== PSMA6 – Proteasome subunit alpha type-6, Homo sapiens (entries 1 to 264 of 1322) ==

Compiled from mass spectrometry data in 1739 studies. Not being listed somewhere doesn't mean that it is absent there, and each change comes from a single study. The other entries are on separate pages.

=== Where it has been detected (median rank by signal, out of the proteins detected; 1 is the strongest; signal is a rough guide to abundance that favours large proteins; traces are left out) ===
• NCI-H929 cells [#110 of 8500 (1 study)]
• JJN-3 cells [#160 of 8400 (1 study)]
• induced hepatocytes [#150 of 5900 (1 study)]
• bone marrow stromal stem cells [#130 of 3700 (1 study)]
• OV81.2 cells [#190 of 7200 (1 study)]
• LS180 cells [#260 of 11000 (1 study)]
• LX-2 cells [#250 of 7300 (2 studies)]
• HCC1937 cells [#190 of 4100 (1 study)]
• iPSC-derived dopaminergic neurons [#280 of 8800 (1 study)]
• T cells [#190 of 3700 (7 studies, 120 to 480)]
• EA.hy926 cells [#270 of 7900 (2 studies, 230 to 320)]
• QBI-293 cells [#260 of 7000 (1 study)]
• stratum corneum [#190 of 3500 (1 study)]
• GAMG cells [#260 of 7000 (2 studies, 210 to 310)]
• 1321N1 cells [#330 of 11000 (1 study)]
• IMR-90 cells [#270 of 7500 (1 study)]
• BT40 cells [#220 of 4600 (1 study)]
• SiHa cells (Homo sapiens with Human papillomavirus type 16) [#200 of 3900 (1 study)]
• LM3 cells [#230 of 5300 (1 study)]
• SK-MEL-2 cells [#260 of 6600 (1 study)]
• LP-1 cells [#290 of 8100 (1 study)]
• PSN1 cells [#300 of 8900 (1 study)]
• DU145 cells [#260 of 6200 (2 studies, 240 to 290)]
• choroid plexus organoids [#260 of 6300 (1 study)]
• AML cells [#260 of 6000 (3 studies, 230 to 680)]
• NCI-H660 cells [#330 of 9500 (1 study)]
• HPB-ALL cells [#190 of 3200 (1 study)]
• pluripotent stem cells [#260 of 5600 (1 study)]
• SW1990 cells [#280 of 7000 (1 study)]
• Jurkat cells [#250 of 5000 (20 studies, middle half 230 to 320)]
• IGROV1 cells [#250 of 5200 (1 study)]
• articular chondrocytes [#300 of 7200 (1 study)]
• neural stem cells [#320 of 8400 (2 studies, 190 to 450)]
• U1 cells (Homo sapiens with Human immunodeficiency virus 1) [#280 of 6400 (1 study)]
• MD55A3 cells [#310 of 7700 (1 study)]
• A375R cells [#270 of 5600 (1 study)]
• NIH:OVCAR-3 cells [#250 of 4900 (1 study)]
• PC-3 and PC-3M cells [#180 of 2600 (1 study)]
• H1299 cells [#310 of 7300 (3 studies, 250 to 470)]
• LS1034 cells [#320 of 7900 (1 study)]
• U-87 MG cells [#310 of 7400 (3 studies, 200 to 390)]
• OECM-1 cells [#300 of 6700 (1 study)]
• induced neurons [#280 of 5900 (5 studies, 65 to 640)]
• teratoma [#220 of 3400 (1 study)]
• Ramos cells [#250 of 4500 (5 studies, 160 to 340)]
• LS174T cells [#260 of 4700 (2 studies, 250 to 270)]
• iPSC-derived midbrain progenitor cells [#310 of 6700 (1 study)]
• mature monocyte-derived dendritic cells [#230 of 3800 (1 study)]
• KURAMOCHI cells [#270 of 5100 (1 study)]
• lung microvascular endothelial cells [#260 of 4600 (1 study)]
• pancreatic ductal adenocarcinoma xenograft (Homo sapiens with Mus musculus) [#200 of 2800 (1 study)]
• COR-L24 cells [#350 of 8500 (1 study)]
• OPM-2 cells [#340 of 8100 (1 study)]
• ES-2 cells [#270 of 4800 (1 study)]
• LGG275 astrocytoma cells [#280 of 5300 (1 study)]
• mobilized peripheral blood CD34+ cells [#350 of 8300 (1 study)]
• trophectoderm-like cells [#360 of 8600 (1 study)]
• LOUCY cells [#240 of 3600 (1 study)]
• skin organoid epidermis [#330 of 7100 (1 study)]
• NCH82 cells [#200 of 2600 (1 study)]
• CD4+CCR6+ T cells [#280 of 5000 (1 study)]
• A1847 cells [#260 of 4400 (1 study)]
• limbal epithelial stem cells [#260 of 4100 (1 study)]
• metastatic pancreatic ductal adenocarcinoma tumor [#330 of 7000 (1 study)]
• hepatic progenitor cells [#230 of 3400 (1 study)]
• iPSC-derived midbrain dopaminergic neurons [#330 of 6800 (2 studies, 260 to 410)]
• iPSC-derived cortical neurons [#300 of 5500 (2 studies, 300 to 310)]
• monocyte-derived mature dendritic cells [#250 of 3900 (1 study)]
• meningioma [#190 of 2100 (1 study)]
• lung adenocarcinoma cells [#310 of 5600 (3 studies, 270 to 1100)]
• HEK293 Flp-In cells [#380 of 8400 (1 study)]
• MIA PaCa-2 cells [#300 of 5100 (13 studies, middle half 280 to 390)]
• intermediate monocytes [#260 of 4100 (1 study)]
• Flp-In 293 cells [#360 of 7700 (1 study)]
• OCI cells [#220 of 2900 (1 study)]
• mammary epithelial and breast cancer cell lines [#270 of 4300 (1 study)]
• coronary artery endothelial cells [#260 of 3900 (4 studies, 190 to 340)]
• naive B cells [#240 of 3300 (2 studies, 92 to 390)]
• BT-20 cells [#330 of 6000 (2 studies, 220 to 440)]
• SW48 cells [#250 of 3400 (1 study)]
• LPS141 cells [#350 of 6600 (1 study)]
• CaOV3 cells [#300 of 5000 (1 study)]
• SNU-423 cells [#350 of 6600 (1 study)]
• jejunal mucosa [#340 of 6400 (1 study)]
• mature monocyte-derived dendritic cells (Homo sapiens with human herpesvirus 2) [#270 of 3800 (1 study)]
• Panc-1 cells [#320 of 5600 (8 studies, middle half 270 to 400)]
• HPNE cells [#310 of 4900 (1 study)]
• SK-N-SH cells (Homo sapiens with Severe acute respiratory syndrome coronavirus 2) [#300 of 4600 (1 study)]
• MDA-MB-415 cells [#280 of 4000 (1 study)]
• leukemic stem/progenitor cells [#390 of 7800 (1 study)]
• SNU-C5 cells (Homo sapiens with Escherichia coli) [#420 of 9100 (1 study)]
• prostate cancer organoids [#370 of 7100 (1 study)]
• RC-K8 cells [#390 of 7800 (1 study)]
• liver metastasis [#370 of 7000 (1 study)]
• OVCAR-8 cells [#340 of 6000 (3 studies, 290 to 710)]
• neurons [#340 of 5800 (1 study)]
• OVSAHO cells [#310 of 5000 (1 study)]
• cartilage chondrocytes [#250 of 3100 (1 study)]
• iPSC-derived astrocytes (Homo sapiens with JC polyomavirus) [#390 of 7600 (1 study)]
• PEER cells [#260 of 3400 (1 study)]
• pancreatic cancer cells [#360 of 6300 (3 studies, 120 to 1100)]
• HSB-2 cells [#260 of 3300 (1 study)]
• ALL-SIL cells [#260 of 3300 (1 study)]
• jejunal enteroids [#370 of 6700 (1 study)]
• cultured cancer cells [#410 of 8300 (1 study)]
• double-positive cells [#340 of 5800 (1 study)]
• HFF-1 cells [#310 of 4700 (4 studies, 190 to 570)]
• CD4+ CAR-T cells [#320 of 5100 (1 study)]
• neural progenitor cells [#340 of 5700 (5 studies, 250 to 520)]
• SUP-T1 cells [#240 of 2700 (2 studies, 220 to 250)]
• Hep3B2.1-7 cells [#370 of 6600 (1 study)]
• A431 cells [#360 of 6200 (4 studies, 68 to 460)]
• Ewing sarcoma cells [#390 of 7300 (1 study)]
• HT-1080 cells [#330 of 5000 (5 studies, 250 to 900)]
• MKL-1 cells (Homo sapiens with Merkel cell polyomavirus) [#290 of 3900 (1 study)]
• LNCaP cells [#320 of 5000 (8 studies, middle half 300 to 360)]
• H9 embryonic stem cells [#310 of 4600 (1 study)]
• MEG-01 cells [#390 of 7300 (2 studies, 330 to 460)]
• SNU-C5 cells [#410 of 8000 (1 study)]
• A549-ACE2 cells (Homo sapiens with Severe acute respiratory syndrome-related coronavirus) [#350 of 5700 (1 study)]
• 293T cells (Homo sapiens with Severe acute respiratory syndrome coronavirus 2) [#400 of 7600 (1 study)]
• SU.86.86 cells [#410 of 7900 (1 study)]
• SK-MEL-147 cells [#420 of 8000 (1 study)]
• HAP1 cells [#390 of 7000 (12 studies, middle half 290 to 730)]
• MV4-11 cells [#370 of 6300 (6 studies, 240 to 550)]
• SW480 cells [#380 of 6500 (9 studies, middle half 330 to 480)]
• SaOS-2 cells [#390 of 7000 (1 study)]
• head and neck squamous cell carcinoma tumor [#450 of 9200 (1 study)]
• A549 cells (Homo sapiens with Influenza A virus) [#400 of 7100 (4 studies, 310 to 1600)]
• K562 cells [#360 of 5900 (23 studies, middle half 250 to 570)]
• hTERT RPE-1 cells [#400 of 7100 (3 studies, 310 to 410)]
• U251 cells [#350 of 5400 (3 studies, 220 to 480)]
• T-REx-293 cells [#400 of 7100 (2 studies, 390 to 410)]
• fibroblasts (Homo sapiens with human cytomegalovirus) [#390 of 6600 (1 study)]
• 293T cells [#350 of 5400 (2 studies, 310 to 380)]
• peripheral blood leukocytes [#300 of 4100 (1 study)]
• CD8+ T cell clones [#260 of 2800 (1 study)]
• ACHN cells [#280 of 3400 (1 study)]
• LN-229 cells [#260 of 2900 (1 study)]
• pancreatic duct-like organoids [#340 of 5200 (2 studies, 240 to 450)]
• organotypic epidermis [#390 of 6700 (1 study)]
• alveolar type 2 epithelial cells [#240 of 2600 (1 study)]
• CD34+ hematopoietic stem/progenitor cells [#400 of 7000 (1 study)]
• A673 cells [#370 of 5900 (2 studies, 310 to 440)]
• lentoid bodies [#450 of 8700 (1 study)]
• MDA-MB-468 cells [#360 of 5600 (5 studies, 350 to 580)]
• HK-2 cells (Homo sapiens with Severe acute respiratory syndrome coronavirus 2) [#320 of 4300 (1 study)]
• A2780 cells [#380 of 6100 (4 studies, 270 to 440)]
• JHOC-5 cells [#400 of 6900 (2 studies, 220 to 590)]
• glioma stem cells [#410 of 7000 (3 studies, 280 to 670)]
• H4 neuroglioma cells [#290 of 3500 (1 study)]
• gingival fibroblasts (Homo sapiens with Human alphaherpesvirus 1) [#350 of 5200 (1 study)]
• iPSC-derived neurons [#400 of 6800 (6 studies, 260 to 690)]
• telencephalic organoids [#380 of 5900 (1 study)]
• SCC61 cells [#280 of 3300 (1 study)]
• rectal cancer [#310 of 4000 (1 study)]
• pericytes [#400 of 6500 (1 study)]
• intervertebral disc (Homo sapiens with Mycobacterium tuberculosis) [#180 of 1400 (1 study)]
• nasal epithelium ALI culture [#330 of 4300 (1 study)]
• SKOV3-IP1 cells [#400 of 6300 (1 study)]
• AsPC-1 cells [#320 of 4000 (3 studies, 270 to 390)]
• monocyte-derived mature dendritic cells (Homo sapiens with Human alphaherpesvirus 1) [#310 of 3900 (1 study)]
• HepG2 cells [#380 of 5700 (22 studies, middle half 280 to 540)]
• RD cells [#440 of 7700 (2 studies, 350 to 530)]
• neuroepithelial stem cells [#290 of 3200 (1 study)]
• A375 cells [#370 of 5500 (15 studies, middle half 300 to 440)]
• AC16 cells (Homo sapiens with Severe acute respiratory syndrome coronavirus 2) [#330 of 4400 (1 study)]
• lymphoma cell lines [#480 of 9100 (1 study)]
• bone marrow leukemic blasts [#240 of 2200 (1 study)]
• jejunal enterocytes [#400 of 6200 (1 study)]
• PC-3 cells [#390 of 5800 (10 studies, middle half 300 to 480)]
• P12-ICHIKAWA cells [#290 of 3300 (1 study)]
• NB1 cells [#460 of 8300 (2 studies, 270 to 660)]
• AMO-1 cells [#320 of 3900 (2 studies, 160 to 480)]
• SK-N-BE(2) cells [#410 of 6600 (2 studies, 230 to 600)]
• differentiated neurons [#290 of 3200 (1 study)]
• cerebral organoids [#380 of 5400 (9 studies, middle half 320 to 450)]
• HT-29 cells [#430 of 7100 (6 studies, 250 to 1200)]
• cultured breast cell line [#430 of 6900 (1 study)]
• monocyte-derived mature dendritic cells (Homo sapiens with Human alphaherpesvirus 2) [#320 of 3900 (1 study)]
• EGI-1 cells [#390 of 5800 (1 study)]
• vertebra bone marrow [#380 of 5400 (1 study)]
• HPAF-II cells [#270 of 2700 (3 studies, 130 to 340)]
• cortical plate [#260 of 2600 (1 study)]
• naive T cells [#380 of 5400 (1 study)]
• HUVEC [#410 of 6000 (7 studies, 250 to 540)]
• MUTZ-3 cells [#340 of 4200 (1 study)]
• MFM223 and MDA-MB-231 cells [#440 of 6900 (1 study)]
• astrocytes [#330 of 4000 (3 studies, 230 to 530)]
• mature monocyte-derived dendritic cells (Homo sapiens with human herpesvirus 1) [#320 of 3800 (1 study)]
• BLM cells [#460 of 7700 (1 study)]
• DLD-1 cells [#330 of 3800 (9 studies, middle half 240 to 350)]
• Caco-2 cells [#360 of 4500 (7 studies, 100 to 600)]
• intrahepatic cholangiocarcinoma cell lines [#270 of 2700 (1 study)]
• Merkel cell carcinoma xenograft tumor (Homo sapiens with Mus musculus) [#550 of 11000 (1 study)]
• SD-1 cells [#400 of 5700 (1 study)]
• WM239A cells [#450 of 7200 (1 study)]
• TT cells [#480 of 8100 (1 study)]
• intracranial artery [#110 of 420 (1 study)]
• reticulocytes [#180 of 1200 (1 study)]
• memory T cells [#400 of 5500 (1 study)]
• HBEC3-KT cells [#370 of 4600 (1 study)]
• A549 cells (Homo sapiens with Influenza B virus) [#390 of 5300 (1 study)]
• activated CD4+ T cells [#320 of 3400 (1 study)]
• MOLT-4 cells [#400 of 5600 (2 studies, 330 to 480)]
• cancer-associated fibroblasts [#440 of 6700 (2 studies, 430 to 460)]
• OCI-AML3 cells [#360 of 4300 (3 studies, 130 to 690)]
• OCI-AML2 cells [#390 of 5200 (2 studies, 230 to 560)]
• 3D bone model [#320 of 3300 (1 study)]
• induced pluripotent stem cells [#460 of 7000 (20 studies, middle half 340 to 540)]
• OE33 cells [#370 of 4600 (2 studies, 280 to 460)]
• BJ-5ta cells [#440 of 6400 (1 study)]
• liver sinusoidal endothelial cells [#450 of 6800 (1 study)]
• midbrain organoids [#360 of 4400 (2 studies, 330 to 400)]
• HK-2 cells [#370 of 4600 (2 studies, 120 to 620)]
• melanoma [#470 of 7300 (3 studies, 130 to 960)]
• NCI-H2030 cells [#420 of 5600 (2 studies, 290 to 540)]
• chronic lymphocytic leukemia cells [#340 of 3800 (3 studies, 200 to 340)]
• olfactory mucosa [#320 of 3300 (1 study)]
• brainstem organoids [#300 of 3000 (1 study)]
• HFFF-TERT fibroblasts [#460 of 6900 (2 studies, 270 to 650)]
• RPMI-8226 cells [#390 of 4900 (3 studies, 330 to 970)]
• MOLT-16 cells [#320 of 3400 (1 study)]
• internal thoracic artery endothelial cells [#300 of 3000 (1 study)]
• RPE1 cells [#310 of 3000 (5 studies, 230 to 510)]
• peripheral blood mononuclear cells [#430 of 5900 (5 studies, 150 to 560)]
• QH cells [#330 of 3500 (1 study)]
• HEK293 cells [#410 of 5300 (54 studies, middle half 320 to 580)]
• OVCAR-3 cells [#480 of 7300 (3 studies, 390 to 680)]
• pancreatic tumor [#400 of 5100 (4 studies, 320 to 680)]
• KARPAS-45 cells [#320 of 3400 (1 study)]
• THP-1 cells (Homo sapiens with Semliki Forest virus) [#390 of 4900 (1 study)]
• MCF7 cells [#360 of 4200 (37 studies, middle half 260 to 500)]
• pluripotent stem cell-derived neurons [#360 of 4100 (1 study)]
• brain microvascular endothelial cells [#390 of 4900 (5 studies, 320 to 880)]
• semen [#200 of 1300 (2 studies, 160 to 240)]
• alveoli [#210 of 1400 (1 study)]
• NCI-H1975 cells [#420 of 5500 (2 studies, 400 to 430)]
• Caki-2 cells [#260 of 2100 (2 studies, 230 to 290)]
• prostate cancer cells [#480 of 7100 (3 studies, 420 to 740)]
• cytotrophoblast progenitor cells [#300 of 2900 (1 study)]
• HL-60 cells [#380 of 4600 (6 studies, 94 to 650)]
• tumor interstitial fluid [#210 of 1400 (2 studies, 200 to 220)]
• AC16 cells [#460 of 6500 (2 studies, 420 to 490)]
• brain organoids (Homo sapiens with Oropouche virus) [#410 of 5200 (1 study)]
• KYSE-270 cells [#520 of 8300 (1 study)]
• ChiPS4 cells [#350 of 3900 (1 study)]
• NT2-D1 cells [#400 of 4800 (1 study)]
• hematopoietic stem cells [#340 of 3500 (1 study)]
• mesangial cells [#470 of 6800 (1 study)]
• SH-SY5Y cells [#480 of 7100 (16 studies, middle half 390 to 520)]
• Huh7 cells (Homo sapiens with Severe acute respiratory syndrome coronavirus 2) [#440 of 5900 (2 studies, 350 to 530)]
• RKO cells [#410 of 5200 (9 studies, middle half 370 to 480)]
• WaGa cells (Homo sapiens with Merkel cell polyomavirus) [#370 of 4200 (1 study)]
• nasal epithelium ALI culture (Homo sapiens with Severe acute respiratory syndrome coronavirus 2) [#380 of 4300 (1 study)]
• KG-1a cells [#440 of 6000 (1 study)]
• low-grade serous ovarian carcinoma cell lines [#420 of 5500 (1 study)]
• lymph node perfusate [#220 of 1500 (1 study)]
• HFFF-TERT fibroblasts (Homo sapiens with human cytomegalovirus) [#440 of 5800 (1 study)]
• iPSC-derived endothelial cells [#470 of 6700 (1 study)]
• DKFZ-BT40 cells [#430 of 5600 (1 study)]
• A549 cells [#450 of 6100 (32 studies, middle half 330 to 570)]
• keratinocytes [#370 of 4100 (6 studies, 230 to 400)]
• KM12SM cells [#470 of 6700 (1 study)]